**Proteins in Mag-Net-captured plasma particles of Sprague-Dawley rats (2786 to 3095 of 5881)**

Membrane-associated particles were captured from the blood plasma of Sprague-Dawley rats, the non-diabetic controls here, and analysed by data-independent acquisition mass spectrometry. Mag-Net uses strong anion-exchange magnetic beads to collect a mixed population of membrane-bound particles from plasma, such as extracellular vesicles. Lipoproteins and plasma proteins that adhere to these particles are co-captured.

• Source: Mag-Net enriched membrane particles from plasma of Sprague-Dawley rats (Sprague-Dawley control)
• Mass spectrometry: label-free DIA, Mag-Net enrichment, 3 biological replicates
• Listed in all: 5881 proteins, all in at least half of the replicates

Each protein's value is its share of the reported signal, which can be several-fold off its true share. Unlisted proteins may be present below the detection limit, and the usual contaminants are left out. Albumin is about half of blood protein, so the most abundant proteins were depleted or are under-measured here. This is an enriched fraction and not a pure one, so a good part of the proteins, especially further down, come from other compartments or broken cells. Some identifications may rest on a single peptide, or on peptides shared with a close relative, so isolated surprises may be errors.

FUN14 domain containing 2 (Fundc2): 13 ppm; Cytochrome c oxidase subunit 7A2 like (Cox7a2l): 13 ppm; Cadherin 16 (Cdh16): 13 ppm; Dynein, axonemal, heavy chain 17 (Dnah17): 13 ppm; DnaJ heat shock protein family (Hsp40) member C11 (Dnajc11): 13 ppm; Myotubularin (Mtm1): 13 ppm; Protein jagunal homolog 1 (Jagn1): 13 ppm; Delta(24)-sterol reductase (Dhcr24): 13 ppm; Adhesion G protein-coupled receptor E2 (Adgre1): 13 ppm; Matrix extracellular phosphoglycoprotein (Mepe): 13 ppm.
Histone-lysine N-trimethyltransferase SMYD5 (Smyd5): 13 ppm; La ribonucleoprotein 1, translational regulator (Larp1): 13 ppm; E-selectin (Sele): 13 ppm; VPS26 endosomal protein sorting factor C (Vps26c): 13 ppm; Receptor protein-tyrosine kinase (Egfr): 13 ppm; non-specific serine/threonine protein kinase (Smg1): 13 ppm; Musashi RNA-binding protein 2 (Msi2): 13 ppm; Coiled-coil domain-containing protein 90B, mitochondrial (Ccdc90b): 13 ppm; Protein kish (Tmem167b): 13 ppm; Exocyst complex component 2 (Exoc2): 13 ppm.
RWD domain-containing protein 4 (Rwdd4): 13 ppm; Nuclear transport factor 2 (Nutf2): 13 ppm; N-acetylglucosamine-6-sulfatase (Gns): 13 ppm; Unconventional myosin-XVIIIa (Myo18a): 13 ppm; Transmembrane protein 132E (Tmem132e): 13 ppm; Gigaxonin (Gan): 13 ppm; Ig-like domain-containing protein (ENSRNOG00000069828): 13 ppm; RanBP-type and C3HC4-type zinc finger-containing protein 1 (Rbck1): 13 ppm; Ubiquitin domain-containing protein 1 (Ubtd1): 13 ppm; Sorting nexin-27 (Snx27): 13 ppm.
Ig-like domain-containing protein (ENSRNOG00000065459): 13 ppm; Focal adhesion kinase 1 (Ptk2): 13 ppm; Protein SEC13 homolog (Sec13): 13 ppm; Leukotriene A-4 hydrolase (Lta4h): 13 ppm; Hydroxymethylglutaryl-CoA synthase, cytoplasmic (Hmgcs1): 13 ppm; N-myc (and STAT) interactor (Nmi): 13 ppm; Vacuolar protein sorting-associated protein 41 homolog (Vps41): 13 ppm; Syndetin (Vps50): 13 ppm; Coiled-coil domain-containing protein 22 (Ccdc22): 13 ppm; Voltage-gated potassium channel subunit beta-2 (Kcnab2): 13 ppm.
Immunoglobulin superfamily, DCC subclass, member 4 (Igdcc4): 13 ppm; Septin (Septin6): 13 ppm; Nuclear protein localization protein 4 homolog (Nploc4): 13 ppm; Testis expressed 2 (Tex2): 13 ppm; Optic atrophy 3 (autosomal recessive, with chorea and spastic paraplegia) (Opa3): 13 ppm; Nucleoporin 205 (Nup205): 13 ppm; E3 ubiquitin-protein ligase (Ubr2): 13 ppm; NADH dehydrogenase [ubiquinone] iron-sulfur protein 7, mitochondrial (Ndufs7): 13 ppm; Protein arginine N-methyltransferase 3 (Prmt3): 13 ppm; receptor protein-tyrosine kinase (Axl): 13 ppm.
N-terminal amino-acid N(alpha)-acetyltransferase NatA (Naa10): 13 ppm; Ig-like domain-containing protein (LOC500180): 13 ppm; FAD synthase (Flad1): 13 ppm; S-formylglutathione hydrolase (Esd): 13 ppm; Ankyrin repeat and MYND domain containing 2 (Ankmy2): 13 ppm; CMP-N-acetylneuraminate-beta-galactosamide-alpha-2,3-sialyltransferase 2 (St3gal2): 13 ppm; Kinesin light chain (Klc2): 13 ppm; 1,5-anhydro-D-fructose reductase (Akr1e2): 13 ppm; Kinesin-like protein (Kif3a): 13 ppm; TSC22 domain family protein 1 (Tsc22d1): 13 ppm.
ER membrane protein complex subunit 10 (Emc10): 13 ppm; Dehydrogenase/reductase SDR family member 7B (Dhrs7b): 13 ppm; Kinesin-like protein (Kif3b): 13 ppm; Ig-like domain-containing protein (ENSRNOG00000063659): 13 ppm; FHF complex subunit HOOK interacting protein 2A (Fhip2a): 13 ppm; Ganglioside-induced differentiation-associated-protein 2 (Gdap2): 13 ppm; TBC1 domain family member 7 (Tbc1d7): 13 ppm; Golgi apparatus membrane protein TVP23 homolog (AABR07006081.1): 13 ppm; procollagen-proline 4-dioxygenase (P4ha2): 13 ppm; Sex hormone-binding globulin (Shbg): 13 ppm.
Thioredoxin reductase 2, mitochondrial (Txnrd2): 13 ppm; Ig-like domain-containing protein (ENSRNOG00000068055): 13 ppm; Dehydrogenase/reductase X-linked (Dhrsx): 13 ppm; Endoplasmic reticulum lectin (Erlec1): 13 ppm; Parkinson disease protein 7 homolog (Park7): 13 ppm; C2 calcium-dependent domain containing 5 (C2cd5): 13 ppm; Histidine--tRNA ligase, cytoplasmic (Hars1): 13 ppm; Prostate androgen-regulated mucin-like protein 1 homolog (Parm1): 13 ppm; Transmembrane protein 11, mitochondrial (Tmem11): 13 ppm; Adenosylhomocysteinase (Ahcy): 13 ppm.
Protein YIF1B (Yif1b): 13 ppm; Serine/threonine-protein phosphatase 2A 56 kDa regulatory subunit (Ppp2r5a): 13 ppm; Ribosomal protein S6 kinase (Rps6ka3): 13 ppm; Copine-1 (Cpne1): 13 ppm; Alpha-L-iduronidase (Idua): 13 ppm; peptidylprolyl isomerase (Fkbp15): 13 ppm; NADH-ubiquinone oxidoreductase chain 1 (Mt-nd1): 13 ppm; NADH dehydrogenase [ubiquinone] 1 beta subcomplex subunit 7 (Ndufb7): 13 ppm; Vesicle transport protein SEC20 (Bnip1): 13 ppm; Neural cell adhesion molecule L1 (L1cam): 13 ppm.
Centromere/kinetochore protein zw10 homolog (Zw10): 13 ppm; Erythrocyte membrane protein band 4.1-like 2 (Epb41l2): 13 ppm; Starch-binding domain-containing protein 1 (Stbd1): 13 ppm; Ectonucleotide pyrophosphatase/phosphodiesterase family member 1 (Enpp1): 13 ppm; RBMY (Rbmy1j): 13 ppm; Vacuolar protein-sorting-associated protein 36 (Vps36): 13 ppm; 72 kDa type IV collagenase (Mmp2): 13 ppm; Monocyte differentiation antigen CD14 (Cd14): 13 ppm; NBAS subunit of NRZ tethering complex (Nbas): 13 ppm; Mannose-1-phosphate guanylyltransferase regulatory subunit alpha (Gmppa): 13 ppm.
CCM2 scaffold protein (Ccm2): 13 ppm; Vasorin (Vasn): 13 ppm; Rab11 family-interacting protein 1 (Rab11fip1): 13 ppm; Large ribosomal subunit protein uL24 (Rpl26): 13 ppm; Serine/threonine-protein kinase 17B (Stk17b): 13 ppm; Phosphatidate cytidylyltransferase, mitochondrial (Tamm41): 13 ppm; Transmembrane protein 41B (Tmem41b): 13 ppm; Actin related protein 1B (Actr1b): 13 ppm; Appetite-regulating hormone (Ghrl): 13 ppm; ER membrane protein complex subunit 3 (Emc3): 13 ppm.
Late endosomal/lysosomal adaptor, MAPK and MTOR activator 2 (Lamtor2): 12 ppm; Cell adhesion molecule 1 (Cadm1): 12 ppm; Protein odr-4 homolog (Odr4): 12 ppm; Solute carrier family 43 member 1 (Slc43a1): 12 ppm; Barrier-to-autointegration factor (Banf1): 12 ppm; Stathmin (Stmn1): 12 ppm; Focadhesin (Focad): 12 ppm; Inositol polyphosphate-4-phosphatase type I A (Inpp4a): 12 ppm; LSM7 homolog, U6 small nuclear RNA and mRNA degradation associated (Lsm7): 12 ppm; NADH dehydrogenase [ubiquinone] 1 alpha subcomplex subunit 1 (Ndufa1): 12 ppm, detected in 2 of 3.
Secretory carrier-associated membrane protein 4 (Scamp4): 12 ppm; Ral GTPase-activating protein subunit beta (Ralgapb): 12 ppm; Nuclear mitotic apparatus protein 1 (Numa1): 12 ppm; Mitochondrial import inner membrane translocase subunit TIM44 (Timm44): 12 ppm; Aldehyde dehydrogenase 8 family, member A1 (Aldh8a1): 12 ppm; GDNF family receptor alpha-2 (Gfra2): 12 ppm; C-Maf-inducing protein (Cmip): 12 ppm, detected in 2 of 3; Sphingomyelin phosphodiesterase (Smpd1): 12 ppm; Short coiled-coil protein (Scoc): 12 ppm; Ig-like domain-containing protein (ENSRNOG00000066643): 12 ppm.
Alpha-N-acetylgalactosaminidase (Naga): 12 ppm; WASH complex subunit 3 (Washc3): 12 ppm; V-type proton ATPase subunit D (Atp6v1d): 12 ppm; Rho GTPase-activating protein 17 (Arhgap17): 12 ppm; ADP-ribosylation factor-like protein 2 (Arl2): 12 ppm; WD repeat-containing protein 48 (Wdr48): 12 ppm; Procollagen C-endopeptidase enhancer 1 (Pcolce): 12 ppm; Junction plakoglobin (Jup): 12 ppm; Carboxypeptidase D (Cpd): 12 ppm; Ergosterol biosynthesis 28 homolog (Erg28): 12 ppm.
Ubiquitin carboxyl-terminal hydrolase (Usp14): 12 ppm; Elongator complex protein 4 (Elp4): 12 ppm; LSM6 homolog, U6 small nuclear RNA and mRNA degradation associated (Lsm6): 12 ppm; Glycolipid transfer protein (GLTP): 12 ppm; dolichyl-phosphate beta-glucosyltransferase (Alg5): 12 ppm; Vitamin K epoxide reductase complex subunit 1 (Vkorc1): 12 ppm; Ring finger protein 213 (Rnf213): 12 ppm; ADP-sugar pyrophosphatase (Nudt5): 12 ppm; Torsin-1A-interacting protein 1 (Tor1aip1): 12 ppm; Leucine rich repeat containing 17 (Lrrc17): 12 ppm.
Solute carrier family 35 member B3 (Slc35b3): 12 ppm; Thrombospondin 2 (Thbs2): 12 ppm; BLOC-1-related complex subunit 5 (Borcs5): 12 ppm; Similar to importin 11 (Ipo11-ps1): 12 ppm; Scavenger receptor cysteine rich family member with 5 domains (Ssc5d): 12 ppm; Mitochondrial-processing peptidase subunit alpha (Pmpca): 12 ppm; NF-kappa-B essential modulator (Ikbkg): 12 ppm; WD repeat-containing protein 81 (Wdr81): 12 ppm; Omega-amidase NIT2 (Nit2): 12 ppm; Syntaxin 16 (Stx16): 12 ppm.
Protein YIPF1 (Yipf1): 12 ppm; NHL repeat containing 3 (Nhlrc3): 12 ppm; VPS26 retromer complex component B (Vps26b): 12 ppm; Patatin-like phospholipase domain-containing protein 7 (Pnpla7): 12 ppm; SH3 and multiple ankyrin repeat domains protein 3 (Shank3): 12 ppm; MIA SH3 domain ER export factor 2 (Mia2): 12 ppm; Spectrin repeat containing, nuclear envelope 1 (Syne1): 12 ppm; Transmembrane protein 164 (Tmem164): 12 ppm; Adipose-secreted signaling protein (Adissp): 12 ppm; Dermokine (Dmkn): 12 ppm.
RNA binding motif protein 38 (Rbm38): 12 ppm; Syntaxin-5 (Stx5): 12 ppm; Pyrroline-5-carboxylate reductase 2 (Pycr2): 12 ppm; FAT atypical cadherin 4 (Fat4): 12 ppm; Methyltransferase like 9 (Mettl9): 12 ppm; FHF complex subunit HOOK interacting protein 2B (Fhip2b): 12 ppm; Interferon alpha and beta receptor subunit 2 (Ifnar2): 12 ppm; Sacsin molecular chaperone (Sacs): 12 ppm; Serine/threonine-protein kinase STK11 (Stk11): 12 ppm; Flotillin-2 (Flot2): 12 ppm.
Protein-tyrosine sulfotransferase 1 (Tpst1): 12 ppm; HAUS augmin-like complex subunit 8 (Haus8): 12 ppm; Dipeptidylpeptidase 8 (Dpp8): 12 ppm; Peptide-N(4)-(N-acetyl-beta-glucosaminyl)asparagine amidase (Ngly1): 12 ppm; Poly (ADP-ribose) polymerase family, member 9 (Parp9): 12 ppm; Rhomboid-related protein 4 (Rhbdd1): 12 ppm; Ubiquitin-fold modifier-conjugating enzyme 1 (Ufc1): 12 ppm; Aldo-keto reductase family 1 member A1 (Akr1a1): 12 ppm; Neutrophil antibiotic peptide NP-2 (Defa): 12 ppm; Katanin p60 ATPase-containing subunit A-like 1 (Katnal1): 12 ppm.
Presenilin-associated rhomboid-like protein, mitochondrial (Parl): 12 ppm; DnaJ homolog subfamily C member 10 (Dnajc10): 12 ppm; TBC1 domain family member 2A (Tbc1d2): 12 ppm; Cartilage associated protein-like 1 (Crtap): 12 ppm; Sorting nexin-3 (Snx3): 12 ppm; Prolyl 4-hydroxylase subunit alpha-1 (P4ha1): 12 ppm; Agouti related neuropeptide (Agrp): 12 ppm; D-2-hydroxyglutarate dehydrogenase, mitochondrial (D2hgdh): 12 ppm; ATP binding cassette subfamily E member 1 (Abce1): 12 ppm; 60S ribosomal protein L28 (AABR07016623.1): 12 ppm.
Coiled-coil domain-containing protein 91 (Ccdc91): 12 ppm; C-type lectin domain family 3, member B (Clec3b): 12 ppm; Mucin 5B, oligomeric mucus/gel-forming (Muc5b): 12 ppm; Dymeclin (Dym): 12 ppm; Serine/threonine-protein kinase N1 (Pkn1): 12 ppm; Dipeptidyl peptidase 1 (Ctsc): 12 ppm; Adaptin ear-binding coat-associated protein 2 (Necap2): 12 ppm; MAP kinase-interacting serine/threonine-protein kinase 1 (Mknk1): 12 ppm; Catechol-O-methyltransferase domain containing 1 (Comtd1): 12 ppm; Glutathione hydrolase 5 proenzyme (Ggt5): 12 ppm.
Isoamyl acetate-hydrolyzing esterase 1 homolog (Iah1): 12 ppm; Small integral membrane protein 5 (Smim5): 12 ppm; Cysteine and histidine-rich domain-containing protein 1 (Chordc1): 12 ppm; H(+)/Cl(-) exchange transporter 4 (Clcn4): 12 ppm; Desmoplakin (Dsp): 12 ppm; Macoilin (Maco1): 12 ppm; Phosphoacetylglucosamine mutase (Pgm3): 12 ppm; NADH dehydrogenase (ubiquinone) Fe-S protein 6 (Ndufs6l1): 12 ppm; Leucine-rich PPR motif-containing protein, mitochondrial (Lrpprc): 12 ppm; Phospholipid phosphatase 3 (Plpp3): 12 ppm.
Transmembrane 6 superfamily member 1 (Tm6sf1): 12 ppm; Receptor expression-enhancing protein (Reep3): 12 ppm; Eukaryotic translation initiation factor 6 (Eif6): 12 ppm; Polypeptide N-acetylgalactosaminyltransferase (Galnt15): 12 ppm; Leucine-rich alpha-2-glycoprotein 1 (Lrg1): 12 ppm; Par-3 family cell polarity regulator beta (Pard3b): 12 ppm; Oxysterol-binding protein (Osbpl11): 12 ppm; N-acylglucosamine 2-epimerase (Renbp): 12 ppm; 60S ribosomal protein L36 (LOC100360439): 12 ppm; Mitogen-activated protein kinase 3 (Mapk3): 11 ppm.
Adiponectin d (Adipoq): 11 ppm; Platelet-activating factor acetylhydrolase IB subunit alpha1 (Pafah1b3): 11 ppm; SH3 and PX domains 2B (Sh3pxd2b): 11 ppm; BLOC-1-related complex subunit 6 (Borcs6): 11 ppm; CCZ1 homolog B, vacuolar protein trafficking and biogenesis associated (Ccz1): 11 ppm; Ski2 like RNA helicase (Skic2): 11 ppm; 5'-nucleotidase domain containing 3 (Nt5dc3): 11 ppm; Intersectin 2 (Itsn2): 11 ppm; Cyclin-dependent kinase 5 (Cdk5): 11 ppm; High mobility group nucleosome-binding domain-containing protein 5 (Hmgn5): 11 ppm.
Spermatogenesis-defective protein 39 homolog (Vipas39): 11 ppm; Receptor-type tyrosine-protein phosphatase F (Ptprf): 11 ppm; Trafficking protein particle complex subunit 9 (Trappc9): 11 ppm; Golgi SNAP receptor complex member 2 (Gosr2): 11 ppm; Oxygen-dependent coproporphyrinogen-III oxidase, mitochondrial (Cpox): 11 ppm; Inosine-5'-monophosphate dehydrogenase 1 (Impdh1): 11 ppm; Complement C1r subcomponent-like protein (C1rl): 11 ppm; Deubiquitinating protein VCPIP1 (Vcpip1): 11 ppm; Endoplasmic reticulum-Golgi intermediate compartment protein (Ergic3): 11 ppm; UDP-glucuronosyltransferase 2B2 (Ugt2b): 11 ppm.
Osteoglycin (Ogn): 11 ppm; RING-type E3 ubiquitin transferase (Mkrn1): 11 ppm; Adaptor protein, phosphotyrosine interacting with PH domain and leucine zipper 1 (Appl1): 11 ppm; Aladin WD repeat nucleoporin (Aaas): 11 ppm; Nucleotide-binding oligomerization domain containing 1 (Nod1): 11 ppm; Interferon stimulated exonuclease 20 (Isg20): 11 ppm; Alpha-2,8-sialyltransferase 8B (St8sia2): 11 ppm; Glucose-fructose oxidoreductase domain containing 1 (Gfod1): 11 ppm; 3-oxoacyl-[acyl-carrier-protein] synthase, mitochondrial (Oxsm): 11 ppm; Leukotriene B4 receptor 1 (Ltb4r): 11 ppm, detected in 2 of 3.
non-specific serine/threonine protein kinase (Mapkapk2): 11 ppm; Protein FAM107B (Fam107b): 11 ppm; Sodium/nucleoside cotransporter 2 (Slc28a2): 11 ppm; Serine/threonine-protein kinase WNK4 (Wnk4): 11 ppm; Elongation factor like GTPase 1 (Efl1): 11 ppm; Large ribosomal subunit protein eL21 (Rpl21): 11 ppm; Leucine-rich repeat protein SHOC-2 (Shoc2): 11 ppm; TGF-beta activated kinase 1/MAP3K7 binding protein 1 (Tab1): 11 ppm; WW domain-containing oxidoreductase (Wwox): 11 ppm; RNA uridylyltransferase (Tut7): 11 ppm.
Aldo-keto reductase family 1 member B1 (Akr1b1): 11 ppm; Fibroblast activation protein, alpha (Fap): 11 ppm; CCR4-NOT transcription complex, subunit 3 (Cnot3): 11 ppm; Cadherin 3 (Cdh3): 11 ppm; Cystatin-C (Cst3): 11 ppm; Signal transducer and activator of transcription (Stat1): 11 ppm; Importin 11 (ENSRNOG00000062438): 11 ppm; Presequence translocase associated motor 16 (Pam16): 11 ppm; Solute carrier family 25, member 35 (Slc25a35): 11 ppm; Armadillo-like helical domain containing 4 (Armh4): 11 ppm.
Similar to interferon-inducible GTPase (Ifgga2l1): 11 ppm; Hyaluronan and proteoglycan link protein 1 (Hapln1): 11 ppm; Protein CDV3 homolog (Cdv3): 11 ppm; Glucosaminyl (N-acetyl) transferase 1 (Gcnt1): 11 ppm; Sorting nexin-15 (Snx15): 11 ppm; Latent-transforming growth factor beta-binding protein 2 (Ltbp2): 11 ppm; DNA fragmentation factor subunit alpha (Dffa): 11 ppm; Casein kinase I isoform delta (Csnk1d): 11 ppm; Ubiquitin-like protein ATG12 (Atg12): 11 ppm; Low molecular weight phosphotyrosine protein phosphatase (Acp1): 11 ppm.
Peroxisomal trans-2-enoyl-CoA reductase (Pecr): 11 ppm; GTPase, IMAP family member 1 (Gimap1): 11 ppm; Carbohydrate sulfotransferase 1 (Chst1): 11 ppm; Pleckstrin homology domain-containing family M member 1 (Plekhm1): 11 ppm; Amino acid transporter (Slc1a4): 11 ppm; A-kinase anchoring protein 10 (Akap10): 11 ppm; Golgi associated PDZ and coiled-coil motif containing (Gopc): 11 ppm; D-dopachrome decarboxylase (Ddt): 11 ppm; Ras-related protein Rab-9A (Rab9a): 11 ppm; Gamma-aminobutyric acid receptor-associated protein-like 2 (Gabarapl2): 11 ppm.
Rho GTPase activating protein 28 (Arhgap28): 11 ppm; GDP-Man:Man(3)GlcNAc(2)-PP-Dol alpha-1,2-mannosyltransferase (Alg11): 11 ppm; Anaphase promoting complex subunit 1 (Anapc1): 11 ppm; C-type lectin domain family 4 member F (Clec4f): 11 ppm; SPRY domain containing 3 (Spryd3): 11 ppm; All-trans-retinol 13,14-reductase (Retsat): 11 ppm; Macrophage colony-stimulating factor 1 receptor (Csf1r): 11 ppm; Synaptic vesicle glycoprotein 2A (Sv2a): 11 ppm; Protein PRRC2A (Prrc2a): 11 ppm; Striatin 4 (Strn4): 11 ppm.